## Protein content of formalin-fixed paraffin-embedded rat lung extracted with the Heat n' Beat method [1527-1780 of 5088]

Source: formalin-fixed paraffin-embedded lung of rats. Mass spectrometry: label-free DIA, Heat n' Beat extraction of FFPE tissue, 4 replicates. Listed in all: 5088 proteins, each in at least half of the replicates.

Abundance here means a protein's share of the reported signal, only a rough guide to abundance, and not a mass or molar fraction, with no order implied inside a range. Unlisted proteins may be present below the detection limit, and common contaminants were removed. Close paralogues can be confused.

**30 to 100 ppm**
{"gene": "Abcf1", "name": "ATP-binding cassette sub-family F member 1"}
{"gene": "Acaca", "name": ""}
{"gene": "Acadvl", "name": "Very long-chain specific acyl-CoA dehydrogenase, mitochondrial"}
{"gene": "Acin1", "name": "Apoptotic chromatin condensation inducer 1"}
{"gene": "Acot9", "name": "Acyl-CoA thioesterase 9"}
{"gene": "Actr1b", "name": "Actin related protein 1B"}
{"gene": "Acyp1", "name": "Acylphosphatase"}
{"gene": "Adprs", "name": "ADP-ribosylhydrolase ARH3"}
{"gene": "Adrm1", "name": "Proteasomal ubiquitin receptor ADRM1"}
{"gene": "Aldh16a1", "name": "Aldehyde dehydrogenase family 16 member A1"}
{"gene": "Aldh1a2", "name": "Retinal dehydrogenase 2"}
{"gene": "Aldh1a3", "name": "Retinaldehyde dehydrogenase 3"}
{"gene": "Ank2", "name": ""}
{"gene": "Ank3", "name": ""}
{"gene": "Ap1g1", "name": "AP-1 complex subunit gamma"}
{"gene": "Ap1m1", "name": "AP-1 complex subunit mu-1"}
{"gene": "Api5", "name": "Apoptosis inhibitor 5"}
{"gene": "Apmap", "name": "Adipocyte plasma membrane-associated protein"}
{"gene": "Arhgap17", "name": "Rho GTPase-activating protein 17"}
{"gene": "Arhgef6", "name": "Rho guanine nucleotide exchange factor 6"}
{"gene": "Atp1b1", "name": "Sodium/potassium-transporting ATPase subunit beta-1"}
{"gene": "Atp6v0d1", "name": "V-type proton ATPase subunit"}
{"gene": "Auh", "name": "Methylglutaconyl-CoA hydratase, mitochondrial"}
{"gene": "Bag6", "name": "Large proline-rich protein BAG6"}
{"gene": "Bax", "name": "Apoptosis regulator BAX"}
{"gene": "Bles03", "name": "UPF0696 protein C11orf68 homolog"}
{"gene": "Bola2l2", "name": "BolA-like protein 2"}
{"gene": "Bsg", "name": "Basigin"}
{"gene": "Bzw1", "name": "Basic leucine zipper and W2 domains 1"}
{"gene": "Cad", "name": "Multifunctional protein CAD"}
{"gene": "Cdc42ep1", "name": "Cdc42 effector protein 1"}
{"gene": "Cdh13", "name": ""}
{"gene": "Celf2", "name": "CUGBP, Elav-like family member 2"}
{"gene": "Cenpv", "name": "Centromere protein V"}
{"gene": "Chmp5", "name": "Charged multivesicular body protein 5"}
{"gene": "Cirbp", "name": "Cold-inducible RNA-binding protein"}
{"gene": "Cisd1", "name": "CDGSH iron-sulfur domain-containing protein 1"}
{"gene": "Ckmt2", "name": "Creatine kinase S-type, mitochondrial"}
{"gene": "Clint1", "name": "Clathrin interactor 1"}
{"gene": "Cma1", "name": "Chymase"}
{"gene": "Col14a1", "name": "Collagen alpha-1(XIV) chain"}
{"gene": "Col18a1", "name": "Collagen alpha-1(XVIII) chain"}
{"gene": "Col4a5", "name": "Collagen type IV alpha 5 chain"}
{"gene": "Colec12", "name": "Collectin-12"}
{"gene": "Cops5", "name": "COP9 signalosome complex subunit 5"}
{"gene": "Copz1", "name": "Coatomer subunit zeta"}
{"gene": "Crkl", "name": "Crk-like protein"}
{"gene": "Csnk1a1", "name": "non-specific serine/threonine protein kinase"}
{"gene": "Csnk2b", "name": "Casein kinase II subunit beta"}
{"gene": "Cyp2c7", "name": "Cytochrome P450 2C7"}
{"gene": "Cyth2", "name": "Cytohesin-2"}
{"gene": "Dctn3", "name": "Dynactin 3-like 1"}
{"gene": "Ddx39a", "name": "ATP-dependent RNA helicase DDX39A"}
{"gene": "Ddx46", "name": "Probable ATP-dependent RNA helicase DDX46"}
{"gene": "Ddx6", "name": "Probable ATP-dependent RNA helicase DDX6"}
{"gene": "Dera", "name": "Deoxyribose-phosphate aldolase"}
{"gene": "Diablol1", "name": "Diablo IAP-binding mitochondrial protein"}
{"gene": "Dlg1", "name": "Disks large homolog 1"}
{"gene": "Dnajc3", "name": "DnaJ homolog subfamily C member 3"}
{"gene": "Dnm1", "name": "Dynamin-1"}
{"gene": "Dnm1l", "name": "Dynamin-1-like protein"}
{"gene": "Dpep3", "name": "Dipeptidase 3"}
{"gene": "Dr1", "name": "Protein Dr1"}
{"gene": "Dsp", "name": "Desmoplakin"}
{"gene": "Dusp3", "name": "Dual specificity protein phosphatase"}
{"gene": "Dync1li1", "name": "Cytoplasmic dynein 1 light intermediate chain 1"}
{"gene": "Dynlt3", "name": "Dynein light chain Tctex-type 3"}
{"gene": "Echdc1", "name": "Ethylmalonyl-CoA decarboxylase"}
{"gene": "Echdc2", "name": "Enoyl CoA hydratase domain containing 2"}
{"gene": "Ecm1", "name": "Extracellular matrix protein 1"}
{"gene": "Edc4", "name": "Enhancer of mRNA-decapping protein 4"}
{"gene": "Eif3g", "name": "Eukaryotic translation initiation factor 3 subunit G"}
{"gene": "Eif3l", "name": "Eukaryotic translation initiation factor 3 subunit L"}
{"gene": "Eif4b", "name": ""}
{"gene": "Eif4g2", "name": ""}
{"gene": "Eif5", "name": "Eukaryotic translation initiation factor 5"}
{"gene": "Emc8", "name": "ER membrane protein complex subunit 8"}
{"gene": "Emd", "name": "Emerin"}
{"gene": "Endod1", "name": "Endonuclease domain containing 1"}
{"gene": "Epb41l3", "name": "Erythrocyte membrane protein band 4.1-like 3"}
{"gene": "Eps8l2", "name": "Epidermal growth factor receptor kinase substrate 8-like protein 2"}
{"gene": "Erap1", "name": "Endoplasmic reticulum aminopeptidase 1"}
{"gene": "Erlin2", "name": "Erlin-2"}
{"gene": "Etf1", "name": "Eukaryotic peptide chain release factor subunit 1"}
{"gene": "Etfdh", "name": ""}
{"gene": "Fbn1", "name": "Fibrillin-1"}
{"gene": "Fcgrt", "name": "IgG receptor FcRn large subunit p51"}
{"gene": "Fdps", "name": "Farnesyl pyrophosphate synthase"}
{"gene": "Fgl2", "name": "Fibrinogen-like 2"}
{"gene": "Fubp3", "name": "Far upstream element binding protein 3"}
{"gene": "Galk1", "name": "Galactokinase"}
{"gene": "Gar1", "name": "H/ACA ribonucleoprotein complex subunit 1"}
{"gene": "Gart", "name": "Trifunctional purine biosynthetic protein adenosine-3"}
{"gene": "Git1", "name": "ARF GTPase-activating protein GIT1"}
{"gene": "Glod5", "name": "Glyoxalase domain containing 5"}
{"gene": "Glul", "name": "Glutamine synthetase"}
{"gene": "Gpd1", "name": "Glycerol-3-phosphate dehydrogenase [NAD(+)], cytoplasmic"}
{"gene": "Gps1", "name": "G protein pathway suppressor 1"}
{"gene": "Gpx2", "name": "Glutathione peroxidase"}
{"gene": "Gpx7", "name": "Glutathione peroxidase"}
{"gene": "Grhpr", "name": "Glyoxylate reductase/hydroxypyruvate reductase"}
{"gene": "Guk1", "name": ""}
{"gene": "H1f10", "name": "H1.10 linker histone"}
{"gene": "Hagh", "name": "Hydroxyacylglutathione hydrolase, mitochondrial"}
{"gene": "Hgs", "name": "Hepatocyte growth factor-regulated tyrosine kinase substrate"}
{"gene": "Hip1", "name": "Huntingtin-interacting protein 1"}
{"gene": "Hk2", "name": "Hexokinase-2"}
{"gene": "Hmgcl", "name": "Hydroxymethylglutaryl-CoA lyase, mitochondrial"}
{"gene": "Hnrnpdl", "name": "Heterogeneous nuclear ribonucleoprotein D-like"}
{"gene": "Hps5", "name": "Hermansky-Pudlak syndrome 5 protein homolog"}
{"gene": "Idh3g", "name": ""}
{"gene": "Ifi47", "name": "Interferon gamma inducible protein 47"}
{"gene": "Igtp", "name": "Interferon gamma induced GTPase"}
{"gene": "Inmt", "name": "Indolethylamine N-methyltransferase"}
{"gene": "Inpp1", "name": "Inositol polyphosphate 1-phosphatase"}
{"gene": "Ipo7", "name": "Importin 7"}
{"gene": "Itgb2", "name": "Integrin beta"}
{"gene": "Itgb3", "name": "Integrin beta-3"}
{"gene": "Kgd4", "name": "Alpha-ketoglutarate dehydrogenase subunit 4"}
{"gene": "Lama2", "name": "Laminin subunit alpha 2"}
{"gene": "Lamp1", "name": "Lysosome-associated membrane glycoprotein 1"}
{"gene": "Lars1", "name": "Leucine--tRNA ligase, cytoplasmic"}
{"gene": "Lims2", "name": "LIM and senescent cell antigen-like-containing domain protein"}
{"gene": "Lin7a", "name": "Protein lin-7 homolog A"}
{"gene": "Lmod1", "name": "Leiomodin-1"}
{"gene": "Lonp1", "name": "Lon protease homolog, mitochondrial"}
{"gene": "Lpcat1", "name": "Lysophosphatidylcholine acyltransferase 1"}
{"gene": "Lrrc47", "name": "Leucine rich repeat containing 47"}
{"gene": "Lsm8", "name": ""}
{"gene": "Luc7l2", "name": ""}
{"gene": "Magt1", "name": "Dolichyl-diphosphooligosaccharide--protein glycosyltransferase subunit MAGT1"}
{"gene": "Manf", "name": "Mesencephalic astrocyte-derived neurotrophic factor"}
{"gene": "Maoa", "name": "Amine oxidase [flavin-containing] A"}
{"gene": "Map1lc3b", "name": "Microtubule-associated protein 1 light chain 3 beta"}
{"gene": "Map2k2", "name": "Dual specificity mitogen-activated protein kinase kinase 2"}
{"gene": "Mars1", "name": "Methionine--tRNA ligase, cytoplasmic"}
{"gene": "Mat2b", "name": "Methionine adenosyltransferase 2 subunit beta"}
{"gene": "Mb", "name": "Myoglobin"}
{"gene": "Mccc1", "name": "Methylcrotonoyl-CoA carboxylase subunit alpha, mitochondrial"}
{"gene": "Mcpt1", "name": "Mast cell protease 1"}
{"gene": "Mecp2", "name": "Methyl-CpG-binding protein 2"}
{"gene": "Mgp", "name": "Matrix Gla protein"}
{"gene": "Mogs", "name": "Mannosyl-oligosaccharide glucosidase"}
{"gene": "Mri1", "name": "Methylthioribose-1-phosphate isomerase"}
{"gene": "Myef2", "name": "Myelin expression factor 2"}
{"gene": "Myh6", "name": "Myosin-6"}
{"gene": "Myo18a", "name": "Myosin XVIIIa"}
{"gene": "Myo1f", "name": "Myosin IF"}
{"gene": "Naga", "name": "Alpha-N-acetylgalactosaminidase"}
{"gene": "Nampt", "name": "Nicotinamide phosphoribosyltransferase"}
{"gene": "Napsa", "name": "Napsin A aspartic peptidase"}
{"gene": "Nasp", "name": "Nuclear autoantigenic sperm protein"}
{"gene": "Ndrg2", "name": "Protein NDRG2"}
{"gene": "Ndufa13", "name": "NADH dehydrogenase [ubiquinone] 1 alpha subcomplex subunit 13"}
{"gene": "Ndufa4", "name": ""}
{"gene": "Ndufs2", "name": "NADH dehydrogenase [ubiquinone] iron-sulfur protein 2, mitochondrial"}
{"gene": "Ndufs4", "name": "NADH dehydrogenase [ubiquinone] iron-sulfur protein 4, mitochondrial"}
{"gene": "Nit2", "name": "Omega-amidase NIT2"}
{"gene": "Nmt1", "name": "Glycylpeptide N-tetradecanoyltransferase"}
{"gene": "Nomo1", "name": "Nodal modulator 1"}
{"gene": "Nop56", "name": "Nucleolar protein 56"}
{"gene": "Npepl1", "name": "Aminopeptidase-like 1"}
{"gene": "Nucks1", "name": "Nuclear ubiquitous casein and cyclin-dependent kinase substrate 1"}
{"gene": "Numb", "name": "Protein numb homolog"}
{"gene": "Nup93", "name": "Nuclear pore complex protein Nup93"}
{"gene": "Olfml3", "name": "Olfactomedin-like protein 3"}
{"gene": "Oscp1", "name": "Protein OSCP1"}
{"gene": "Otud6a", "name": "ubiquitinyl hydrolase 1"}
{"gene": "Paip1", "name": "Polyadenylate-binding protein-interacting protein 1"}
{"gene": "Pald1", "name": "Paladin"}
{"gene": "Parp3", "name": "Poly [ADP-ribose] polymerase"}
{"gene": "Pcca", "name": "Propionyl-CoA carboxylase alpha chain, mitochondrial"}
{"gene": "Pccb", "name": ""}
{"gene": "Pgp", "name": "Glycerol-3-phosphate phosphatase"}
{"gene": "Pigr", "name": "Polymeric immunoglobulin receptor"}
{"gene": "Pir", "name": "Pirin"}
{"gene": "Plaa", "name": "Phospholipase A-2-activating protein"}
{"gene": "Plxnb2", "name": "Plexin-B2"}
{"gene": "Pnkp", "name": "Polynucleotide kinase 3'-phosphatase"}
{"gene": "Pnn", "name": "Pinin"}
{"gene": "Pnpo", "name": "Pyridoxine-5'-phosphate oxidase"}
{"gene": "Polr2e", "name": "DNA-directed RNA polymerases I, II, and III subunit RPABC1"}
{"gene": "Ppic", "name": "Peptidyl-prolyl cis-trans isomerase"}
{"gene": "Ppp2r2a", "name": "Serine/threonine-protein phosphatase 2A 55 kDa regulatory subunit B alpha isoform"}
{"gene": "Ppt1", "name": "Palmitoyl-protein thioesterase 1"}
{"gene": "Prdx4", "name": "Peroxiredoxin-4"}
{"gene": "Psmd3", "name": ""}
{"gene": "Psmd6", "name": "26S proteasome non-ATPase regulatory subunit 6"}
{"gene": "Psmd7", "name": "Proteasome 26S subunit, non-ATPase 7"}
{"gene": "Ptgis", "name": "Prostacyclin synthase"}
{"gene": "Ptgr3", "name": "15-oxoprostaglandin 13-reductase"}
{"gene": "Ptpn11", "name": "Tyrosine-protein phosphatase non-receptor type 11"}
{"gene": "Pxdn", "name": "Peroxidasin"}
{"gene": "Rab35", "name": "Ras-related protein Rab-35"}
{"gene": "Rab5a", "name": "small monomeric GTPase"}
{"gene": "Rad21", "name": "RAD21 cohesin complex component"}
{"gene": "Rai14", "name": "Ankycorbin"}
{"gene": "Rangap1", "name": "Ran GTPase-activating protein 1"}
{"gene": "Rbm25l1", "name": "RNA binding motif protein 25-like 1"}
{"gene": "Rhoc", "name": "Ras homolog gene family, member C"}
{"gene": "Rps6ka3", "name": "Ribosomal protein S6 kinase"}
{"gene": "RT1-Bb", "name": ""}
{"gene": "RT1-DMa", "name": "RT1 class II, locus DMa"}
{"gene": "Scamp3", "name": "Secretory carrier-associated membrane protein"}
{"gene": "Sccpdh", "name": "Saccharopine dehydrogenase-like oxidoreductase"}
{"gene": "Serpina6", "name": "Corticosteroid-binding globulin"}
{"gene": "Sf3a1", "name": "Splicing factor 3A subunit 1"}
{"gene": "Sf3a3", "name": "Splicing factor 3a, subunit 3"}
{"gene": "Sfxn3", "name": "Sideroflexin-3"}
{"gene": "Sgta", "name": "Small glutamine-rich tetratricopeptide repeat-containing protein alpha"}
{"gene": "Shank3", "name": "SH3 and multiple ankyrin repeat domains 3"}
{"gene": "Skic2", "name": "SKI2 subunit of superkiller complex"}
{"gene": "Sorbs1", "name": "Sorbin and SH3 domain containing 1"}
{"gene": "Sord", "name": "Sorbitol dehydrogenase"}
{"gene": "Sort1", "name": "Sortilin"}
{"gene": "Spaca9", "name": "Sperm acrosome associated 9"}
{"gene": "Spag9", "name": "Sperm associated antigen 9"}
{"gene": "Sparc", "name": "SPARC"}
{"gene": "Spon1", "name": "Spondin-1"}
{"gene": "Srp9", "name": "Signal recognition particle 9 kDa protein"}
{"gene": "Stard10", "name": "StAR-related lipid transfer domain containing 10"}
{"gene": "Stk25", "name": "non-specific serine/threonine protein kinase"}
{"gene": "Stoml2", "name": "Stomatin-like protein 2, mitochondrial"}
{"gene": "Strap", "name": "Serine-threonine kinase receptor-associated protein"}
{"gene": "Sugt1", "name": "Protein SGT1 homolog"}
{"gene": "Syne2", "name": "Nesprin-2"}
{"gene": "Synj1", "name": "phosphoinositide 5-phosphatase"}
{"gene": "Sypl1", "name": ""}
{"gene": "Tecr", "name": ""}
{"gene": "Thop1", "name": "Thimet oligopeptidase"}
{"gene": "Tial1", "name": "Tia1 cytotoxic granule-associated RNA binding protein-like 1"}
{"gene": "Tinagl1", "name": "Tubulointerstitial nephritis antigen-like 1"}
{"gene": "Tmem100", "name": "Transmembrane protein 100"}
{"gene": "Tnc", "name": "Tenascin"}
{"gene": "Tnpo1", "name": "Transportin-1"}
{"gene": "Tom1l2", "name": "Target of myb1 like 2 membrane trafficking protein"}
{"gene": "Top2b", "name": "DNA topoisomerase 2"}
{"gene": "Trap1", "name": "Heat shock protein 75 kDa, mitochondrial"}
{"gene": "Trappc4", "name": "Trafficking protein particle complex subunit"}
{"gene": "Uba2", "name": "SUMO-activating enzyme subunit 2"}
{"gene": "Uba5", "name": "Ubiquitin-like modifier-activating enzyme 5"}
{"gene": "Ube2k", "name": ""}
{"gene": "Ubr4", "name": "E3 ubiquitin-protein ligase UBR4"}
{"gene": "Ubxn1", "name": "UBX domain-containing protein 1"}
{"gene": "Uchl3", "name": "Ubiquitin carboxyl-terminal hydrolase isozyme L3"}
{"gene": "Uchl5", "name": "Ubiquitin carboxyl-terminal hydrolase"}
{"gene": "Ufc1", "name": "Ubiquitin-fold modifier-conjugating enzyme 1"}
{"gene": "Usp7", "name": "Ubiquitin carboxyl-terminal hydrolase 7"}
{"gene": "Vcan", "name": "Versican core protein"}
{"gene": "Vnn1", "name": "Pantetheinase"}
{"gene": "Wbp2", "name": "WW domain binding protein 2"}
{"gene": "Yars1", "name": "Tyrosine--tRNA ligase, cytoplasmic"}
{"gene": "Yes1", "name": ""}
{"gene": "Zfp706", "name": "Zinc finger protein 706"}